## APZ42_030650 (Fascilin 2-like protein) in Daphnia magna [A0A164NQM0]

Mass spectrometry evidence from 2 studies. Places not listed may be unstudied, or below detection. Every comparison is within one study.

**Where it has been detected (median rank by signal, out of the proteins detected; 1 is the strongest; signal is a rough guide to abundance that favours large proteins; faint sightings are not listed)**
  whole body: #450 of 4400 (1 study)
  whole organism: #530 of 2300 (1 study)
  gut: #2100 of 5000 (1 study)